**SERPINC1 Antithrombin-III, Gallus gallus [A0A8V0YCY1]**

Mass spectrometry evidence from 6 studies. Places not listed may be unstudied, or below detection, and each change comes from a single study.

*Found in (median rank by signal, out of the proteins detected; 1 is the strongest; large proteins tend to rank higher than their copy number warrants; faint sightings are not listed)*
* blood plasma  #41 of 410 (2 studies, 38 to 44)
* liver  #190 of 5300 (1 study)
* bursa of Fabricius (Gallus gallus with Reticuloendotheliosis virus)  #550 of 5600 (1 study)
* brain  #2200 of 6300 (1 study)

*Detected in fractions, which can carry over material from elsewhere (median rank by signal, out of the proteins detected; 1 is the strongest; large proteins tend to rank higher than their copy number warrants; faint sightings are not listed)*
* egg yolk, extracellular vesicles  #140 of 490 (1 study)